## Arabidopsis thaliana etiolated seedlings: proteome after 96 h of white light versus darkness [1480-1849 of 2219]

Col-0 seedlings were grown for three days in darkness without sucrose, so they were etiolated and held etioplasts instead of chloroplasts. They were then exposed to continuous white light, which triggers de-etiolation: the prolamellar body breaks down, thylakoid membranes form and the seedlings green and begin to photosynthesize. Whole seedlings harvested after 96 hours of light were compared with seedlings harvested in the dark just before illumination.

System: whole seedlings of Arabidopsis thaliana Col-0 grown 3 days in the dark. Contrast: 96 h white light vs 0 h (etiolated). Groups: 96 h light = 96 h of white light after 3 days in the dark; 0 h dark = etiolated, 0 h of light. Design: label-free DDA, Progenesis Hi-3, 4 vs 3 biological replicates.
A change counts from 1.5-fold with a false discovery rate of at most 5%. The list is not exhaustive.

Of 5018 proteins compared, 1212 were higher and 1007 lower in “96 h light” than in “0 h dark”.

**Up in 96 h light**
Symbol	Description	Fold change	Consistent replicates
GLYK	D-glycerate 3-kinase, chloroplastic	2.8×	4/4
FLN1	Fructokinase-like 1, chloroplastic	2.8×	4/4
UROS	Uroporphyrinogen-III synthase, chloroplastic	2.8×	4/4
At2g35410	Putative chloroplast RNA binding protein	2.8×	4/4
AKHSDH1	Bifunctional aspartokinase/homoserine dehydrogenase 1, chloroplastic	2.8×	4/4
ATS1	Glycerol-3-phosphate acyltransferase, chloroplastic	2.8×	4/4
At5g48220	indole-3-glycerol-phosphate synthase	2.8×	4/4
HSP90-5	Heat shock protein 90-5, chloroplastic	2.8×	4/4
APS2	ATP sulfurylase 2	2.8×	4/4
B''BETA/B''GAMMA	Serine/threonine protein phosphatase 2A regulatory subunit B''beta	2.8×	4/4
CLPR1	ATP-dependent Clp protease proteolytic subunit-related protein 1, chloroplastic	2.8×	4/4
OVA2	Isoleucine--tRNA ligase, chloroplastic/mitochondrial	2.8×	4/4
At1g21660	AT1G21660 protein	2.8×	4/4
AT4G39040.1		2.8×	4/4
LTA2	Dihydrolipoyllysine-residue acetyltransferase component 4 of pyruvate dehydrogenase complex, chloroplastic	2.8×	4/4
SYP51	Syntaxin-51	2.8×	4/4
CHLH	Magnesium-chelatase subunit ChlH, chloroplastic	2.7×	4/4
CYSC1	Bifunctional L-3-cyanoalanine synthase/cysteine synthase C1, mitochondrial	2.7×	4/4
AT2G17240.1		2.7×	4/4
TIC110	Protein TIC110, chloroplastic	2.7×	4/4
DXR	1-deoxy-D-xylulose 5-phosphate reductoisomerase, chloroplastic	2.7×	4/4
XTH31	Xyloglucan endotransglucosylase/hydrolase protein 31	2.7×	4/4
At1g78820	EP1-like glycoprotein 1	2.7×	4/4
CPK32	Calcium-dependent protein kinase 32	2.7×	4/4
At2g19940	Probable N-acetyl-gamma-glutamyl-phosphate reductase, chloroplastic	2.7×	4/4
EMB86	Alanine--tRNA ligase, chloroplastic/mitochondrial	2.7×	4/4
PREP1	Presequence protease 1, chloroplastic/mitochondrial	2.7×	4/4
GSTU27	Glutathione S-transferase U27	2.7×	4/4
CLPR2	ATP-dependent Clp protease proteolytic subunit-related protein 2, chloroplastic	2.7×	4/4
CHC1	Clathrin heavy chain 1	2.7×	4/4
SS3	Starch synthase 3, chloroplastic/amyloplastic	2.7×	4/4
MES3	Methylesterase 3	2.7×	4/4
At5g15640	Mitochondrial substrate carrier family protein	2.7×	4/4
NRPB2	DNA-directed RNA polymerase II subunit 2	2.7×	4/4
DPE2	4-alpha-glucanotransferase DPE2	2.7×	4/4
CPN60B3	Chaperonin 60 subunit beta 3, chloroplastic	2.6×	4/4
ALDH3I1	Aldehyde dehydrogenase family 3 member I1, chloroplastic	2.6×	4/4
ABCI6	ABC transporter I family member 6, chloroplastic	2.6×	4/4
At4g24930	Thylakoid lumenal 17.9 kDa protein, chloroplastic	2.6×	4/4
ABCI7	Protein ABCI7, chloroplastic	2.6×	4/4
GLYR1	Glyoxylate/succinic semialdehyde reductase 1	2.6×	4/4
LIL3.1	Light-harvesting complex-like protein 3 isotype 1, chloroplastic	2.6×	4/4
PNP1	Polyribonucleotide nucleotidyltransferase 1, chloroplastic	2.6×	4/4
IPMS1	2-isopropylmalate synthase 1, chloroplastic	2.6×	4/4
CYFBP	Fructose-1,6-bisphosphatase, cytosolic	2.6×	4/4
At5g48960	HAD-superfamily hydrolase, subfamily IG, 5'-nucleotidase	2.6×	4/4
WIN1	Acetylornithine aminotransferase, chloroplastic/mitochondrial	2.6×	4/4
UGT75D1	UDP-glycosyltransferase 75D1	2.6×	4/4
At3g12760	Defective in cullin neddylation protein	2.6×	4/4
At3g08943	ARM repeat superfamily protein	2.6×	4/4
PUMPKIN	Uridylate kinase PUMPKIN, chloroplastic	2.6×	4/4
CLPP4	ATP-dependent Clp protease proteolytic subunit 4, chloroplastic	2.6×	4/4
At3g18790	(thale cress) hypothetical protein	2.6×	4/4
RGP4	Probable UDP-arabinopyranose mutase 4	2.6×	4/4
UGT74D1	UDP-glycosyltransferase 74D1	2.6×	4/4
PAP13	Probable plastid-lipid-associated protein 13, chloroplastic	2.6×	4/4
At3g47560	Alpha/beta-Hydrolases superfamily protein	2.6×	4/4
PSA3	Photosystem I assembly factor PSA3, chloroplastic	2.6×	4/4
ndhU	NAD(P)H-quinone oxidoreductase subunit U, chloroplastic	2.6×	4/4
At1g80030	AT1G80030 protein	2.6×	4/4
TOC33	Translocase of chloroplast 33, chloroplastic	2.6×	4/4
At5g28840	GDP-mannose 3,5-epimerase	2.5×	4/4
CHUP1	Protein CHUP1, chloroplastic	2.5×	4/4
At1g14810	Semialdehyde dehydrogenase family protein	2.5×	4/4
RBP45B	Polyadenylate-binding protein RBP45B	2.5×	4/4
FKBP17-1	Peptidyl-prolyl cis-trans isomerase FKBP17-1, chloroplastic	2.5×	4/4
GLYR2	Glyoxylate/succinic semialdehyde reductase 2, chloroplastic	2.5×	4/4
At4g24090	Uncharacterized protein AT4g24090	2.5×	4/4
AT4G39960.1		2.5×	4/4
At3g58140	Phenylalanine--tRNA ligase, chloroplastic/mitochondrial	2.5×	4/4
CPP1	Protein CHAPERONE-LIKE PROTEIN OF POR1, chloroplastic	2.5×	4/4
GFA2	Chaperone protein dnaJ GFA2, mitochondrial	2.5×	4/4
FAD6	Omega-6 fatty acid desaturase, chloroplastic	2.5×	4/4
HIPL2	HIPL2 protein	2.5×	4/4
AT3G49990.1		2.5×	4/4
At4g24175	Uncharacterized protein	2.5×	4/4
PDF1A	Peptide deformylase 1A, chloroplastic/mitochondrial	2.5×	4/4
HDT2	Histone deacetylase HDT2	2.5×	4/4
NFS2	Cysteine desulfurase 1, chloroplastic	2.5×	4/4
FKBP53	Peptidyl-prolyl cis-trans isomerase FKBP53	2.5×	4/4
SKL2	Probable inactive shikimate kinase like 2, chloroplastic	2.5×	4/4
PPD5	PsbP domain-containing protein 5, chloroplastic	2.5×	4/4
APX6	Putative L-ascorbate peroxidase 6	2.5×	4/4
ENP1	Bystin	2.5×	4/4
LPD1	Dihydrolipoyl dehydrogenase 1, mitochondrial	2.5×	4/4
At3g10130	Heme-binding-like protein At3g10130, chloroplastic	2.5×	4/4
KNAT4	Homeobox protein knotted-1-like 4	2.5×	4/4
At3g26450	Major latex protein, putative	2.5×	4/4
At5g01650	Tautomerase/MIF superfamily protein	2.5×	4/4
At1g68300	(thale cress) hypothetical protein	2.5×	4/4
THIC	Phosphomethylpyrimidine synthase, chloroplastic	2.5×	4/4
FZL	Probable transmembrane GTPase FZO-like, chloroplastic	2.5×	4/4
At1g33590	Leucine-rich repeat (LRR) family protein	2.4×	4/4
BCAT3	Branched-chain-amino-acid aminotransferase 3, chloroplastic	2.4×	4/4
GATC	Glutamyl-tRNA(Gln) amidotransferase subunit C, chloroplastic/mitochondrial	2.4×	4/4
At5g22020	At5g22020	2.4×	4/4
RH14/RH40/RH46	DEAD-box ATP-dependent RNA helicase 14	2.4×	4/4
ARR18/ARR11/ARR14/…	Two-component response regulator ARR18	2.4×	4/4
PEX11D	Peroxisomal membrane protein 11D	2.4×	4/4
At4g23670	Bet v I/Major latex protein domain-containing protein	2.4×	4/4
At2g45990	Ribosomal RNA small subunit methyltransferase G	2.4×	4/4
At2g39080	Uncharacterized protein At2g39080	2.4×	4/4
At3g62530	Uncharacterized protein At3g62530	2.4×	4/4
SGT1A	Protein SGT1 homolog A	2.4×	4/4
At2g17340	Damage-control phosphatase At2g17340	2.4×	4/4
CFIS2	Pre-mRNA cleavage factor Im 25 kDa subunit 2	2.4×	4/4
At1g71840	Transducin family protein / WD-40 repeat family protein	2.4×	4/4
At5g67490	Succinate dehydrogenase assembly factor 4, mitochondrial	2.4×	4/4
DIT1	Dicarboxylate transporter 1, chloroplastic	2.4×	4/4
At2g40430	Ribosome biogenesis protein NOP53	2.4×	4/4
FIPS5	FIP1[V]-like protein	2.4×	4/4
PPA6	Soluble inorganic pyrophosphatase 6, chloroplastic	2.3×	4/4
At3g16530	Lectin-like protein At3g16530	2.3×	4/4
At2g27290	At2g27290	2.3×	4/4
RPL24	Large ribosomal subunit protein uL24c	2.3×	4/4
PFP-ALPHA1	Pyrophosphate--fructose 6-phosphate 1-phosphotransferase subunit alpha 1	2.3×	4/4
ISPD	2-C-methyl-D-erythritol 4-phosphate cytidylyltransferase, chloroplastic	2.3×	4/4
G6PD5	Glucose-6-phosphate 1-dehydrogenase 5, cytoplasmic	2.3×	4/4
OOP	Organellar oligopeptidase A, chloroplastic/mitochondrial	2.3×	4/4
GET3B	ATPase GET3B	2.3×	4/4
AT3G07720.1		2.3×	4/4
IIL1	3-isopropylmalate dehydratase large subunit, chloroplastic	2.3×	4/4
CPFTSY	Cell division protein FtsY homolog, chloroplastic	2.3×	4/4
Y3IP1	Ycf3-interacting protein 1, chloroplastic	2.3×	4/4
TSB1	Tryptophan synthase beta chain 1, chloroplastic	2.3×	4/4
At3g26460	Major latex protein-like	2.3×	4/4
RPS10C	Small ribosomal subunit protein eS10x	2.3×	4/4
RPS10A	Small ribosomal subunit protein eS10z	2.3×	4/4
At4g13350	Uncharacterized protein AT4g13350	2.3×	4/4
RGP3	UDP-arabinopyranose mutase 3	2.3×	4/4
CAC2	Biotin carboxylase, chloroplastic	2.3×	4/4
HCF101	Fe-S cluster assembly factor HCF101, chloroplastic	2.3×	4/4
PAL3	Phenylalanine ammonia-lyase 3	2.3×	4/4
At1g74260	Probable phosphoribosylformylglycinamidine synthase, chloroplastic/mitochondrial	2.3×	4/4
PDH-E1 ALPHA	Pyruvate dehydrogenase E1 component subunit alpha-3, chloroplastic	2.3×	4/4
At2g37990	Ribosome biogenesis regulatory protein homolog	2.3×	4/4
OSCA3.1	Hyperosmolality-gated Ca2+ permeable channel 3.1	2.3×	4/4
At5g19540	Thermosome subunit gamma	2.3×	4/4
TATB	Sec-independent protein translocase protein TATB, chloroplastic	2.3×	4/4
At4g18440	Adenylosuccinate lyase	2.3×	4/4
At5g10920	Argininosuccinate lyase, chloroplastic	2.3×	4/4
At1g64710	Alcohol dehydrogenase-like 4	2.3×	4/4
At4g02340	soluble epoxide hydrolase	2.3×	4/4
At3g58610	Ketol-acid reductoisomerase, chloroplastic	2.3×	4/4
At4g38690	(thale cress) hypothetical protein	2.3×	4/4
WPP1	WPP domain-containing protein 1	2.3×	4/4
NAP1;2	Nucleosome assembly protein 1;2	2.3×	4/4
PDF1B	Peptide deformylase 1B, chloroplastic/mitochondrial	2.3×	4/4
CEP3	KDEL-tailed cysteine endopeptidase CEP3	2.3×	4/4
BASS2	Sodium/pyruvate cotransporter BASS2, chloroplastic	2.2×	4/4
RPP1A	Large ribosomal subunit protein P1w	2.2×	4/4
At5g57120	Srp40 C-terminal domain-containing protein	2.2×	4/4
CYOP	Probable cytosolic oligopeptidase A	2.2×	4/4
RPL12A/RPL12C	Large ribosomal subunit protein bL12cz	2.2×	4/4
PAP4	Probable plastid-lipid-associated protein 4, chloroplastic	2.2×	4/4
ALPHA-ADR	AP-2 complex subunit alpha-1	2.2×	4/4
At3g46100	Histidine--tRNA ligase, chloroplastic/mitochondrial	2.2×	4/4
HSK	Homoserine kinase	2.2×	4/4
UGT75B1	UDP-glycosyltransferase 75B1	2.2×	4/4
At4g34730	Probable ribosome-binding factor A, chloroplastic	2.2×	4/4
At5g03700	PAN domain-containing protein At5g03700	2.2×	4/4
KIN2	Stress-induced protein KIN2	2.2×	4/4
STIC2	Nucleoid-associated protein At2g24020, chloroplastic	2.2×	4/4
CUL4	Cullin-4	2.2×	4/4
IMDH3	3-isopropylmalate dehydrogenase 3, chloroplastic	2.2×	4/4
At2g36145	Expressed protein	2.2×	4/4
PGI1	Glucose-6-phosphate isomerase 1, chloroplastic	2.2×	4/4
AT4G34930.1		2.2×	4/4
RPL26A	Large ribosomal subunit protein uL24z	2.2×	4/4
At2g21385	Uncharacterized protein	2.2×	4/4
SOQ1	Protein SUPPRESSOR OF QUENCHING 1, chloroplastic	2.2×	4/4
STY17	Serine/threonine-protein kinase STY17	2.2×	4/4
RPL13AA	Large ribosomal subunit protein uL13z	2.2×	4/4
At4g13720	Inosine triphosphate pyrophosphatase	2.2×	4/4
AT4G10750.1		2.2×	4/4
At5g03660	Uncharacterized protein	2.2×	4/4
At3g02320	tRNA (guanine(26)-N(2))-dimethyltransferase 2	2.2×	4/4
CP29B	RNA-binding protein CP29B, chloroplastic	2.2×	4/4
FOLD4	Bifunctional protein FolD 4, chloroplastic	2.2×	4/4
At5g19370	Rhodanese-like/PpiC domain-containing protein 12, chloroplastic	2.1×	4/4
LACS8	Long chain acyl-CoA synthetase 8	2.1×	4/4
SCAMP4	Secretory carrier-associated membrane protein 4	2.1×	4/4
AT5G35430.1		2.1×	4/4
TAT	Tyrosine aminotransferase	2.1×	4/4
FLAP1	FLUCTUATING-LIGHT-ACCLIMATION protein 1, chloroplastic	2.1×	4/4

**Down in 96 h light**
Gene name	Protein name	Fold change	Consistent replicates
TCTP1/TCTP2	Translationally-controlled tumor protein 1	1.9×	4/4
At3g23620	Ribosome production factor 2 homolog	1.9×	4/4
ECI2	Enoyl-CoA delta isomerase 2, peroxisomal	1.9×	4/4
SLY1	SEC1 family transport protein SLY1	1.9×	4/4
At3g51890	Clathrin light chain 3	1.9×	4/4
NADP-ME1	NADP-dependent malic enzyme 1	1.9×	4/4
CSY4/CSY5	Citrate synthase 4, mitochondrial	1.9×	4/4
At3g04780	PITH domain-containing protein At3g04780	1.9×	4/4
UEV1D	Ubiquitin-conjugating enzyme E2 variant 1D	1.9×	4/4
UEV1C	Ubiquitin-conjugating enzyme E2 variant 1C	1.9×	4/4
SMT3	24-methylenesterol C-methyltransferase 3	1.9×	4/4
CYTB5-D	Cytochrome B5 isoform D	1.8×	4/4
HIR3	Hypersensitive-induced response protein 3	1.8×	4/4
PBD2	Proteasome subunit beta type-2-B	1.8×	4/4
At5g11680	Classical AGP protein	1.8×	4/4
At4g33740	Myb-like protein X	1.8×	4/4
IDH2	Isocitrate dehydrogenase [NAD] regulatory subunit 2, mitochondrial	1.8×	4/4
At1g23750	F5O8.30 protein	1.8×	4/4
At2g31490	At2g31490	1.8×	4/4
At5g11810	Uncharacterized protein	1.8×	4/4
PGL4	Probable 6-phosphogluconolactonase 4	1.8×	4/4
At5g25770	Alpha/beta-Hydrolases superfamily protein	1.8×	4/4
PDIL5-1	Protein disulfide-isomerase 5-1	1.8×	4/4
At1g62020	Coatomer subunit alpha-1	1.8×	4/4
At1g28670	GDSL esterase/lipase At1g28670	1.8×	4/4
MSL9	Mechanosensitive ion channel protein 9	1.8×	4/4
EML	Embryogenesis-like protein	1.8×	4/4
BZIP30	bZIP transcription factor 30	1.8×	4/4
PHOS34	Universal stress protein PHOS34	1.8×	4/4
At1g72410	COP1-interacting protein-like protein	1.8×	4/4
CID3	Polyadenylate-binding protein-interacting protein 3	1.8×	4/4
RABA1C	Ras-related protein RABA1c	1.8×	4/4
TOR1	Microtubule-associated protein TORTIFOLIA1	1.8×	4/4
GPX8	Probable glutathione peroxidase 8	1.8×	4/4
SCAMP3	Secretory carrier-associated membrane protein 3	1.8×	4/4
At3g12260	NADH dehydrogenase [ubiquinone] 1 alpha subcomplex subunit 6	1.8×	4/4
At1g70190	F20P5.9 protein	1.8×	4/4
GLL22	GDSL esterase/lipase 22	1.8×	4/4
At3g13060	YTH domain-containing family protein	1.8×	4/4
AGD8	Probable ADP-ribosylation factor GTPase-activating protein AGD8	1.8×	4/4
FER	Receptor-like protein kinase FERONIA	1.8×	4/4
AT5G54760.1		1.8×	4/4
IBR3	Probable acyl-CoA dehydrogenase IBR3	1.8×	4/4
CML20	Probable calcium-binding protein CML20	1.8×	4/4
At3g17900	AT3g17900/MEB5_12	1.8×	4/4
OPR2	12-oxophytodienoate reductase 2	1.8×	4/4
At5g05010	Coatomer subunit delta	1.8×	4/4
ACT7	Actin-7	1.8×	4/4
NCBP	Eukaryotic translation initiation factor NCBP	1.8×	4/4
VPS29	Vacuolar protein sorting-associated protein 29	1.8×	4/4
NUP58	Nuclear pore complex protein NUP58	1.8×	4/4
TCP8	Transcription factor TCP8	1.8×	4/4
LIP5	Protein HOMOLOG OF MAMMALIAN LYST-INTERACTING PROTEIN 5	1.8×	4/4
At4g13360	3-hydroxyisobutyryl-CoA hydrolase-like protein 3, mitochondrial	1.8×	4/4
NET2D	Protein NETWORKED 2D	1.8×	4/4
OEP163	Outer envelope pore protein 16-3, chloroplastic/mitochondrial	1.8×	4/4
IMPA4	Importin subunit alpha-4	1.8×	4/4
FUC95A	Alpha-L-fucosidase 2	1.8×	4/4
AT1G20225.1		1.8×	4/4
ORP3B	Oxysterol-binding protein-related protein 3B	1.8×	4/4
TMN8	Transmembrane 9 superfamily member 8	1.8×	4/4
At5g23400	(thale cress) hypothetical protein	1.8×	4/4
PDIL1-2	Protein disulfide isomerase-like 1-2	1.8×	4/4
JAL41	Jacalin-related lectin 41	1.8×	4/4
HMGS	Hydroxymethylglutaryl-CoA synthase	1.8×	4/4
MRSA2	Peptide methionine sulfoxide reductase A2	1.8×	4/4
RABH1B/RABH1D/RABH1C	Ras-related protein RABH1b	1.8×	4/4
GGP3	Gamma-glutamyl peptidase 3	1.8×	4/4
RABA1B/RABA1I	Ras-related protein RABA1b	1.8×	4/4
NSP2	Thiohydroximate-O-sulfate sulfur/sulfate-lyase (nitrile-forming) NSP2	1.8×	4/4
At1g04040	At1g04040/F21M11_2	1.7×	4/4
At3g58450	(thale cress) hypothetical protein	1.7×	4/4
At5g49930	Uncharacterized protein At5g49930	1.7×	4/4
GRXC4	Glutaredoxin-C4	1.7×	4/4
MVD2	Diphosphomevalonate decarboxylase MVD2, peroxisomal	1.7×	4/4
At3g47050	Glycosyl hydrolase family protein	1.7×	4/4
ALDH2B7	Aldehyde dehydrogenase family 2 member B7, mitochondrial	1.7×	4/4
CDC48A	Cell division control protein 48 homolog A	1.7×	4/4
TRX2	Thioredoxin H2	1.7×	4/4
SSL12	Protein STRICTOSIDINE SYNTHASE-LIKE 12	1.7×	4/4
PER27	Peroxidase 27	1.7×	4/4
At4g09150	T-complex protein 11	1.7×	4/4
BXL1	Beta-D-xylosidase 1	1.7×	4/4
NRS/ER	Bifunctional dTDP-4-dehydrorhamnose 3,5-epimerase/dTDP-4-dehydrorhamnose reductase	1.7×	4/4
UAH	Ureidoglycolate hydrolase	1.7×	4/4
At1g65010	Putative WEB family protein At1g65010, chloroplastic	1.7×	4/4
AT4G17100.1		1.7×	4/4
TSN1	Ribonuclease TUDOR 1	1.7×	4/4
VCS	Enhancer of mRNA-decapping protein 4	1.7×	4/4
NUDT16	Nudix hydrolase 16, mitochondrial	1.7×	4/4
At2g32240	At2g32240/F22D22.1	1.7×	4/4
APF2	Aspartyl protease family protein 2	1.7×	4/4
TOM20-4	Mitochondrial import receptor subunit TOM20-4	1.7×	4/4
At5g40450	Uncharacterized protein At5g40450	1.7×	4/4
PER62	Peroxidase 62	1.7×	4/4
OPR3	12-oxophytodienoate reductase 3	1.7×	4/4
PVA12/PVA14	Vesicle-associated protein 1-2	1.7×	4/4
ALDH7B4	Aldehyde dehydrogenase family 7 member B4	1.7×	4/4
At5g19860	Uncharacterized protein	1.7×	4/4
KAKU4	Protein KAKU4	1.7×	4/4
At2g25950	PITH domain protein (DUF1000)	1.7×	4/4
AHA2	ATPase 2, plasma membrane-type	1.7×	4/4
At5g16450	Putative 4-hydroxy-4-methyl-2-oxoglutarate aldolase 2	1.7×	4/4
PBG1	Proteasome subunit beta type-4	1.7×	4/4
PTEN2A	Phosphatidylinositol 3,4,5-trisphosphate 3-phosphatase and protein-tyrosine-phosphatase PTEN2A	1.7×	4/4
RHM1	Trifunctional UDP-glucose 4,6-dehydratase/UDP-4-keto-6-deoxy-D-glucose 3,5-epimerase/UDP-4-keto-L-rhamnose-reductase RHM1	1.7×	4/4
CYTB5-E	Cytochrome b5 isoform E	1.7×	4/4
At1g66680	AR401	1.7×	4/4
At5g10780	ER membrane protein complex subunit 4	1.7×	4/4
SDH5	Succinate dehydrogenase subunit 5, mitochondrial	1.7×	4/4
EIF(ISO)4E	Eukaryotic translation initiation factor isoform 4E	1.7×	4/4
At5g09620	Octicosapeptide/Phox/Bem1p family protein	1.7×	4/4
APT1	Adenine phosphoribosyltransferase 1, chloroplastic	1.7×	4/4
GSDA	Guanosine deaminase	1.7×	4/4
At1g56580	(thale cress) hypothetical protein	1.7×	4/4
YMF19	ATP synthase protein YMF19	1.7×	4/4
RABF1	Ras-related protein RABF1	1.7×	4/4
UGP2	UTP--glucose-1-phosphate uridylyltransferase 2	1.7×	4/4
At1g76010	Uncharacterized protein At1g76010	1.7×	4/4
ELF5A-2	Eukaryotic translation initiation factor 5A-2	1.7×	4/4
AT5G63620.1		1.7×	4/4
ATG3	Autophagy-related protein 3	1.7×	4/4
At3g07660	Flocculation protein (DUF1296)	1.7×	4/4
ATJ15	Chaperone protein dnaJ 15	1.7×	4/4
ATJ2	Chaperone protein dnaJ 2	1.7×	4/4
ATJ3	Chaperone protein dnaJ 3	1.7×	4/4
At2g44310	(thale cress) hypothetical protein	1.7×	4/4
VPS20.1	Vacuolar protein sorting-associated protein 20 homolog 1	1.7×	4/4
At1g21080	At1g21080/T22I11_9	1.7×	4/4
At4g34450	Coatomer subunit gamma	1.7×	4/4
EIF4B1	Eukaryotic translation initiation factor 4B1	1.7×	4/4
XYL1/XYL2	Alpha-xylosidase 1	1.7×	4/4
XYLA	Xylose isomerase	1.7×	4/4
AT1G66410.1		1.7×	4/4
CAM7	Calmodulin-7	1.7×	4/4
MNS1	Mannosyl-oligosaccharide 1,2-alpha-mannosidase MNS1	1.7×	4/4
PARP3	Protein ADP-ribosyltransferase PARP3	1.7×	4/4
DGR2	Protein DUF642 L-GALACTONO-1,4-LACTONE-RESPONSIVE GENE 2	1.7×	4/4
P4H2	Prolyl 4-hydroxylase 2	1.7×	4/4
At1g52360	Coatomer subunit beta'-2	1.7×	4/4
AMPD	AMP deaminase	1.7×	4/4
CLPR4	ATP-dependent Clp protease proteolytic subunit-related protein 4, chloroplastic	1.7×	4/4
DEK2	DEK domain-containing chromatin-associated protein 2	1.7×	4/4
Mge1	GrpE protein homolog 1, mitochondrial	1.6×	4/4
At1g20970	Calponin-like domain protein	1.6×	4/4
RABE1D	Ras-related protein RABE1d	1.6×	4/4
APUM5	Pumilio homolog 5	1.6×	4/4
ACBP6	Acyl-CoA-binding domain-containing protein 6	1.6×	4/4
At1g49740	(thale cress) hypothetical protein	1.6×	4/4
At4g16770	AT4G16770 protein	1.6×	4/4
At3g57890	TBCC domain-containing protein 1	1.6×	4/4
ALDH12A1	Delta-1-pyrroline-5-carboxylate dehydrogenase 12A1, mitochondrial	1.6×	4/4
PATL4	Patellin-4	1.6×	4/4
TOM40-1	Mitochondrial import receptor subunit TOM40-1	1.6×	4/4
At4g01290	Uncharacterized protein At4g01290	1.6×	4/4
KOR/At2g32990/At3g43860	Endoglucanase 25	1.6×	4/4
At5g19440	NAD-dependent epimerase/dehydratase domain-containing protein	1.6×	4/4
RGLG1	E3 ubiquitin-protein ligase RGLG1	1.6×	4/4
PATL1	Patellin-1	1.6×	4/4
At1g23100	Protein groES	1.6×	4/4
SHM4	Serine hydroxymethyltransferase 4	1.6×	4/4
PDIL1-6	Protein disulfide isomerase-like 1-6	1.6×	4/4
TIM10	Mitochondrial import inner membrane translocase subunit TIM10	1.6×	4/4
AT1G54090.1		1.6×	4/4
At5g37475	Eukaryotic translation initiation factor 3 subunit J	1.6×	4/4
BCE2	Lipoamide acyltransferase component of branched-chain alpha-keto acid dehydrogenase complex, mitochondrial	1.6×	4/4
RPP3B	Large ribosomal subunit protein P3y	1.6×	4/4
AT1G10630.1		1.6×	4/4
RPS3B	Small ribosomal subunit protein uS3y	1.6×	4/4
TMN9	Transmembrane 9 superfamily member 9	1.6×	4/4
PUMP1	Mitochondrial uncoupling protein 1	1.6×	4/4
CWINV1	Beta-fructofuranosidase, insoluble isoenzyme CWINV1	1.6×	4/4
AGD14	Probable ADP-ribosylation factor GTPase-activating protein AGD14	1.6×	4/4
AT3G23640.1		1.6×	4/4
At5g11770	NADH dehydrogenase [ubiquinone] iron-sulfur protein 7, mitochondrial	1.6×	4/4
At1g04430	Probable methyltransferase PMT8	1.6×	4/4
AGD2	Probable aldo-keto reductase 2	1.6×	4/4
At1g75220	Sugar transporter ERD6-like 6	1.6×	4/4
MS1	5-methyltetrahydropteroyltriglutamate--homocysteine methyltransferase 1	1.6×	4/4
FPS1	Farnesyl pyrophosphate synthase 1, mitochondrial	1.6×	4/4
RAF24	RAF-like serine/threonine-protein kinase 24	1.6×	4/4
CYP19-3	Peptidyl-prolyl cis-trans isomerase CYP19-3	1.6×	4/4
At1g16790	At1g16790	1.6×	4/4
NPSN12	Novel plant SNARE 12	1.6×	4/4
MPPbeta	Probable mitochondrial-processing peptidase subunit beta, mitochondrial	1.6×	4/4